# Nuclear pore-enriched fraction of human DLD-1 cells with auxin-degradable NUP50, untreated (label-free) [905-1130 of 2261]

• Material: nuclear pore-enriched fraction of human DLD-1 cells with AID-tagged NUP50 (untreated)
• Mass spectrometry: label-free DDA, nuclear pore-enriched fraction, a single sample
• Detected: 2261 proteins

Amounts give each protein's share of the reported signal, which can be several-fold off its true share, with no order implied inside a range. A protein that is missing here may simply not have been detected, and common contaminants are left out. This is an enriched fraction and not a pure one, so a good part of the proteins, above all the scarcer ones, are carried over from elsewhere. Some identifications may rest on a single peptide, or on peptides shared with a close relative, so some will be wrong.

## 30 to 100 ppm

| gene | name | usual location |
| --- | --- | --- |
| ABI2 | Abl interactor 2 | cytoplasm and nucleus |
| ALDH16A1 | Aldehyde dehydrogenase family 16 member A1 |  |
| ALKBH5 | RNA demethylase ALKBH5 | nucleus |
| ANAPC7 | Anaphase-promoting complex subunit 7 | cytoplasm and cytoskeleton |
| APOBEC3B | DNA dC->dU-editing enzyme APOBEC-3B | nucleus |
| ARHGAP5 | Rho GTPase-activating protein 5 | cytoplasm and cell membrane |
| ARID1B | AT-rich interactive domain-containing protein 1B | nucleus |
| ARL6IP4 | ADP-ribosylation factor-like protein 6-interacting protein 4 | nucleus and nucleolus |
| BAP1 | Ubiquitin carboxyl-terminal hydrolase BAP1 | cytoplasm and nucleus |
| BICRA | BRD4-interacting chromatin-remodeling complex-associated protein | nucleus |
| BMI1 | Polycomb complex protein BMI-1 | nucleus and cytoplasm |
| BRD7 | Bromodomain-containing protein 7 | nucleus and chromosome |
| BRPF1 | Peregrin | nucleus and chromosome |
| BUD13 | BUD13 homolog | nucleus |
| BUD31 | Protein BUD31 homolog | nucleus |
| BYSL | Bystin | cytoplasm and nucleus |
| C1orf226 | Uncharacterized protein C1orf226 |  |
| CABIN1 | Calcineurin-binding protein cabin-1 | nucleus |
| CALD1 | Caldesmon | cytoplasm and cytoskeleton |
| CALR | Calreticulin | endoplasmic reticulum and cytoplasm |
| CASK | Peripheral plasma membrane protein CASK | nucleus and cytoplasm |
| CBX2 | Chromobox protein homolog 2 | nucleus and chromosome |
| CCDC50 | Coiled-coil domain-containing protein 50 | cytoplasm |
| CCN2 | CCN family member 2 | secreted and extracellular space |
| CCT2 | T-complex protein 1 subunit beta | cytoplasm |
| CCT3 | T-complex protein 1 subunit gamma | cytoplasm |
| CCT4 | T-complex protein 1 subunit delta | cytoplasm and melanosome |
| CDC73 | Parafibromin | nucleus |
| CDH3 | Cadherin-3 | cell membrane |
| CDK1 | Cyclin-dependent kinase 1 | nucleus and cytoplasm |
| CEBPB | CCAAT/enhancer-binding protein beta | nucleus and cytoplasm |
| CEP170 | Centrosomal protein of 170 kDa | cytoplasm and cytoskeleton |
| CEP68 | Centrosomal protein of 68 kDa | cytoplasm and cytoskeleton |
| CHAF1B | Chromatin assembly factor 1 subunit B | nucleus and cytoplasm |
| CLEC3B | Tetranectin | secreted |
| CLP1 | Polyribonucleotide 5'-hydroxyl-kinase Clp1 | nucleus |
| CPSF3 | Cleavage and polyadenylation specificity factor subunit 3 | nucleus |
| CSNK1A1 | Casein kinase I isoform alpha | cytoplasm and cytoskeleton |
| CSNK1D | Casein kinase I isoform delta | cytoplasm and nucleus |
| CUL3 | Cullin-3 | nucleus and Golgi |
| CYCS | Cytochrome c | mitochondrion |
| CYFIP1 | Cytoplasmic FMR1-interacting protein 1 | cytoplasm and perinuclear region |
| DDOST | Dolichyl-diphosphooligosaccharide--protein glycosyltransferase 48 kDa subunit | endoplasmic reticulum |
| DDX27 | Probable ATP-dependent RNA helicase DDX27 |  |
| DDX54 | ATP-dependent RNA helicase DDX54 | nucleus and nucleolus |
| DIAPH1 | Protein diaphanous homolog 1 | cell membrane and cell projection |
| DLG5 | Disks large homolog 5 | cell junction and cell membrane |
| DNAJB1 | DnaJ homolog subfamily B member 1 | cytoplasm and nucleus |
| DOCK6 | Dedicator of cytokinesis protein 6 | cytoplasm and perinuclear region |
| DTD1 | D-aminoacyl-tRNA deacylase 1 | nucleus and cytoplasm |
| EDC3 | Enhancer of mRNA-decapping protein 3 | cytoplasm and p-body |
| EIF3B | Eukaryotic translation initiation factor 3 subunit B | cytoplasm and stress granule |
| EIF3I | Eukaryotic translation initiation factor 3 subunit I | cytoplasm |
| EIF5A | Eukaryotic translation initiation factor 5A-1 | cytoplasm and nucleus |
| EIF6 | Eukaryotic translation initiation factor 6 | cytoplasm and nucleus |
| ELOA | Elongin-A | nucleus |
| EMC1 | ER membrane protein complex subunit 1 | endoplasmic reticulum |
| EML3 | Echinoderm microtubule-associated protein-like 3 | cytoplasm and cytoskeleton |
| ENAH | Protein enabled homolog | cytoplasm and cytoskeleton |
| ENO1 | Alpha-enolase | cytoplasm and cell membrane |
| EPS8L2 | Epidermal growth factor receptor kinase substrate 8-like protein 2 | cytoplasm and cell projection |
| ESF1 | ESF1 homolog | nucleus and nucleolus |
| EXOSC6 | Exosome complex component MTR3 | cytoplasm and nucleus |
| F11R | Junctional adhesion molecule A | cell junction and tight junction |
| FASN | Fatty acid synthase | cytoplasm and melanosome |
| FNDC3A | Fibronectin type-III domain-containing protein 3A | Golgi |
| FXR2 | RNA-binding protein FXR2 | cytoplasm and cytoplasmic ribonucleoprotein granule |
| G3BP1 | Ras GTPase-activating protein-binding protein 1 | cytoplasm and cytosol |
| G3BP2 | Ras GTPase-activating protein-binding protein 2 | cytoplasm and stress granule |
| GNB2 | Guanine nucleotide-binding protein G(I)/G(S)/G(T) subunit beta-2 | cytoplasm and perinuclear region |
| GTF2H1 | General transcription factor IIH subunit 1 | nucleus |
| HACL1 | 2-hydroxyacyl-CoA lyase 1 | peroxisome |
| HNRNPH1 | Heterogeneous nuclear ribonucleoprotein H | nucleus and nucleoplasm |
| HNRNPH3 | Heterogeneous nuclear ribonucleoprotein H3 | nucleus |
| HNRNPUL1 | Heterogeneous nuclear ribonucleoprotein U-like protein 1 | nucleus |
| HSD17B8 | (3R)-3-hydroxyacyl-CoA dehydrogenase | mitochondrion |
| KCTD18 | BTB/POZ domain-containing protein KCTD18 |  |
| KIF21A | Kinesin-like protein KIF21A | cytoplasm and cytoskeleton |
| KIFC1 | Kinesin-like protein KIFC1 | nucleus and cytoplasm |
| KPNA2 | Importin subunit alpha-1 | cytoplasm and nucleus |
| L3MBTL2 | Lethal(3)malignant brain tumor-like protein 2 | nucleus |
| L3MBTL3 | Lethal(3)malignant brain tumor-like protein 3 | nucleus |
| LAMB3 | Laminin subunit beta-3 | secreted and extracellular space |
| LENG8 | Leukocyte receptor cluster member 8 |  |
| LEO1 | RNA polymerase-associated protein LEO1 | nucleus |
| LIN54 | Protein lin-54 homolog | nucleus |
| MAGI3 | Membrane-associated guanylate kinase, WW and PDZ domain-containing protein 3 | cell membrane and cell junction |
| MAGT1 | Dolichyl-diphosphooligosaccharide--protein glycosyltransferase subunit MAGT1 | cell membrane and endoplasmic reticulum |
| MAK16 | Protein MAK16 homolog | nucleus and nucleolus |
| MAL2 | Protein MAL2 | cell membrane and apical cell membrane |
| MAP4K4 | Mitogen-activated protein kinase kinase kinase kinase 4 | cytoplasm |
| MED13L | Mediator of RNA polymerase II transcription subunit 13-like | nucleus |
| MED20 | Mediator of RNA polymerase II transcription subunit 20 | nucleus |
| MED25 | Mediator of RNA polymerase II transcription subunit 25 | nucleus |
| MED8 | Mediator of RNA polymerase II transcription subunit 8 | nucleus |
| MLF2 | Myeloid leukemia factor 2 | cytoplasm and nucleus |
| MORF4L1 | Mortality factor 4-like protein 1 | nucleus |
| MRGBP | MRG/MORF4L-binding protein | nucleus |
| MTCL1 | Microtubule cross-linking factor 1 | lateral cell membrane and apical cell membrane |
| MTUS1 | Microtubule-associated tumor suppressor 1 | mitochondrion and Golgi |
| NFX1 | Transcriptional repressor NF-X1 | nucleus |
| NFXL1 | NF-X1-type zinc finger protein NFXL1 | membrane |
| NHP2 | H/ACA ribonucleoprotein complex subunit 2 | nucleus and nucleolus |
| NHSL3 | NHS-like protein 3 |  |
| NPM3 | Nucleoplasmin-3 | nucleus and nucleolus |
| NRF1 | Nuclear respiratory factor 1 | nucleus |
| NSMCE3 | Non-structural maintenance of chromosomes element 3 homolog | cytoplasm and nucleus |
| NUP85 | Nuclear pore complex protein Nup85 | nucleus and nuclear pore complex |
| ORC3 | Origin recognition complex subunit 3 | nucleus and chromosome |
| PARD6B | Partitioning defective 6 homolog beta | cytoplasm and cell membrane |
| PCBP2 | Poly(rC)-binding protein 2 | nucleus and cytoplasm |
| PDIA3 | Protein disulfide-isomerase A3 | endoplasmic reticulum and melanosome |
| PDS5A | Sister chromatid cohesion protein PDS5 homolog A | nucleus |
| PELP1 | Proline-, glutamic acid- and leucine-rich protein 1 | nucleus and nucleolus |
| PFN1 | Profilin-1 | cytoplasm and cytoskeleton |
| PHC2 | Polyhomeotic-like protein 2 | nucleus |
| PHF14 | PHD finger protein 14 | nucleus and chromosome |
| PHF2 | Lysine-specific demethylase PHF2 | nucleus and nucleolus |
| PINX1 | PIN2/TERF1-interacting telomerase inhibitor 1 | nucleus and nucleolus |
| PLK1 | Serine/threonine-protein kinase PLK1 | nucleus and chromosome |
| PNISR | Arginine/serine-rich protein PNISR | nucleus |
| PNO1 | RNA-binding protein PNO1 | nucleus and nucleolus |
| PODXL | Podocalyxin | apical cell membrane and cell projection |
| POLE3 | DNA polymerase epsilon subunit 3 | nucleus |
| POLR1E | DNA-directed RNA polymerase I subunit RPA49 | nucleus and nucleolus |
| POLR1F | DNA-directed RNA polymerase I subunit RPA43 | nucleus and nucleolus |
| POLR2E | DNA-directed RNA polymerases I, II, and III subunit RPABC1 | nucleus and nucleolus |
| PPFIA1 | Liprin-alpha-1 | cytoplasm and cell cortex |
| PPIL2 | RING-type E3 ubiquitin-protein ligase PPIL2 | nucleus |
| PPIL4 | Peptidyl-prolyl cis-trans isomerase-like 4 | nucleus |
| PPP1CA | Serine/threonine-protein phosphatase PP1-alpha catalytic subunit | cytoplasm and nucleus |
| PPP1R9A | Neurabin-1 | cytoplasm and cytoskeleton |
| PPWD1 | Peptidylprolyl isomerase domain and WD repeat-containing protein 1 | nucleus |
| PRC1 | Protein regulator of cytokinesis 1 | nucleus and cytoplasm |
| PRRC2A | Protein PRRC2A | cytoplasm and nucleus |
| PRRC2C | Protein PRRC2C | cytoplasm and stress granule |
| PTPN2 | Tyrosine-protein phosphatase non-receptor type 2 | endoplasmic reticulum and nucleus |
| PYCR2 | Pyrroline-5-carboxylate reductase 2 | cytoplasm and mitochondrion |
| QSOX1 | Sulfhydryl oxidase 1 | Golgi and secreted |
| RBM10 | RNA-binding protein 10 | nucleus |
| RBM12B | RNA-binding protein 12B |  |
| RBM17 | Splicing factor 45 | nucleus |
| RBM42 | RNA-binding protein 42 | nucleus and cytoplasm |
| RBMXL1 | RNA binding motif protein, X-linked-like-1 | nucleus |
| RPL11 | Large ribosomal subunit protein uL5 | nucleus and nucleolus |
| RPL14 | Large ribosomal subunit protein eL14 | cytoplasm |
| RPL18 | Large ribosomal subunit protein eL18 | cytoplasm and cytosol |
| RPL22 | Large ribosomal subunit protein eL22 | cytoplasm |
| RPL27A | Large ribosomal subunit protein uL15 | cytoplasm |
| RPL28 | Large ribosomal subunit protein eL28 | cytoplasm |
| RPL30 | Large ribosomal subunit protein eL30 | cytoplasm |
| RPL7 | Large ribosomal subunit protein uL30 | cytoplasm |
| RPL7A | Large ribosomal subunit protein eL8 | cytoplasm |
| RPL9 | Large ribosomal subunit protein uL6 | cytoplasm |
| RPLP1 | Large ribosomal subunit protein P1 |  |
| RPS10 | Small ribosomal subunit protein eS10 | cytoplasm and nucleus |
| RPS12 | Small ribosomal subunit protein eS12 | cytoplasm and nucleus |
| RPS15 | Small ribosomal subunit protein uS19 | cytoplasm |
| RPS20 | Small ribosomal subunit protein uS10 | cytoplasm |
| RPS23 | Small ribosomal subunit protein uS12 | cytoplasm and cytosol |
| RPS5 | Small ribosomal subunit protein uS7 | cytoplasm and nucleus |
| RPS6 | Small ribosomal subunit protein eS6 | cytoplasm and nucleus |
| RREB1 | Ras-responsive element-binding protein 1 | nucleus |
| RRP12 | RRP12-like protein | nucleus and nucleolus |
| RRP7A | Ribosomal RNA-processing protein 7 homolog A | nucleus and nucleolus |
| RSBN1L | Lysine-specific demethylase RSBN1L | nucleus |
| RSRC2 | Arginine/serine-rich coiled-coil protein 2 |  |
| S100A10 | Protein S100-A10 |  |
| SAMD9 | Sterile alpha motif domain-containing protein 9 | cytoplasm |
| SCAF11 | Protein SCAF11 | nucleus |
| SCRIB | Protein scribble homolog | cell membrane and cell junction |
| SDCBP | Syntenin-1 | cell junction and focal adhesion |
| SEC24C | Protein transport protein Sec24C | cytoplasmic vesicle and copii-coated vesicle membrane |
| SENP1 | Sentrin-specific protease 1 | nucleus and cytoplasm |
| SH3PXD2B | SH3 and PX domain-containing protein 2B | cytoplasm and cell projection |
| SHKBP1 | SH3KBP1-binding protein 1 | lysosome |
| SHOC2 | Leucine-rich repeat protein SHOC-2 | cytoplasm and nucleus |
| SIPA1L3 | Signal-induced proliferation-associated 1-like protein 3 | apical cell membrane |
| SLC12A2 | Solute carrier family 12 member 2 | basolateral cell membrane |
| SLC3A2 | Amino acid transporter heavy chain SLC3A2 | apical cell membrane and cell membrane |
| SLU7 | Pre-mRNA-splicing factor SLU7 | nucleus and cytoplasm |
| SMARCAL1 | SWI/SNF-related matrix-associated actin-dependent regulator of chromatin subfamily A-like protein 1 | nucleus |
| SNRPF | Small nuclear ribonucleoprotein F | cytoplasm and cytosol |
| SORBS1 | Sorbin and SH3 domain-containing protein 1 | cell junction and adherens junction |
| SPECC1 | Cytospin-B | nucleus and membrane |
| SPOUT1 | 28S rRNA (uridine-N(3))-methyltransferase | cytoplasm and cytoskeleton |
| SPTY2D1 | Protein SPT2 homolog | nucleus and nucleolus |
| SRPK1 | SRSF protein kinase 1 | cytoplasm and nucleus |
| SRSF2 | Serine/arginine-rich splicing factor 2 | nucleus and nucleoplasm |
| SRSF5 | Serine/arginine-rich splicing factor 5 | nucleus |
| TADA2B | Transcriptional adapter 2-beta | nucleus |
| TAF1 | Transcription initiation factor TFIID subunit 1 | nucleus |
| TAF2 | Transcription initiation factor TFIID subunit 2 | nucleus |
| TAF9 | Transcription initiation factor TFIID subunit 9 | nucleus |
| TARS1 | Threonine--tRNA ligase 1, cytoplasmic | cytoplasm |
| TBC1D10B | TBC1 domain family member 10B | cytoplasm and cell membrane |
| TBL1XR1 | F-box-like/WD repeat-containing protein TBL1XR1 | nucleus |
| TBL2 | Transducin beta-like protein 2 |  |
| TFRC | Transferrin receptor protein 1 | cell membrane and melanosome |
| TRA2A | Transformer-2 protein homolog alpha | nucleus |
| TRAF4 | TNF receptor-associated factor 4 | cytoplasm and nucleus |
| TRIM2 | Tripartite motif-containing protein 2 | cytoplasm |
| TUBB3 | Tubulin beta-3 chain | cytoplasm and cytoskeleton |
| TUFM | Elongation factor Tu, mitochondrial | mitochondrion |
| TWF2 | Twinfilin-2 | cytoplasm and cytoskeleton |
| TXNIP | Thioredoxin-interacting protein | cytoplasm and nucleus |
| UGP2 | UTP--glucose-1-phosphate uridylyltransferase | cytoplasm |
| UHRF2 | E3 ubiquitin-protein ligase UHRF2 | nucleus and chromosome |
| UIMC1 | BRCA1-A complex subunit RAP80 | nucleus |
| URB1 | Nucleolar pre-ribosomal-associated protein 1 | nucleus and nucleolus |
| UTP20 | Small subunit processome component 20 homolog | nucleus and nucleolus |
| UTP3 | Something about silencing protein 10 | nucleus and nucleolus |
| VAPA | Vesicle-associated membrane protein-associated protein A | endoplasmic reticulum and cell membrane |
| VARS1 | Valine--tRNA ligase |  |
| WAPL | Wings apart-like protein homolog | nucleus and chromosome |
| WDR11 | WD repeat-containing protein 11 | cytoplasm and cytoskeleton |
| WDR24 | GATOR2 complex protein WDR24 | lysosome |
| WRAP53 | Telomerase Cajal body protein 1 | nucleus and cajal body |
| YTHDC1 | YTH domain-containing protein 1 | nucleus |
| YWHAZ | 14-3-3 protein zeta/delta | cytoplasm and melanosome |
| ZC3H14 | Zinc finger CCCH domain-containing protein 14 | nucleus and cytoplasm |
| ZDHHC5 | Palmitoyltransferase ZDHHC5 | cell membrane and synapse |
| ZHX2 | Zinc fingers and homeoboxes protein 2 | nucleus |
| ZMYM3 | Zinc finger MYM-type protein 3 | nucleus |
| ZNF318 | Zinc finger protein 318 | nucleus |
| ZNF609 | Zinc finger protein 609 | nucleus |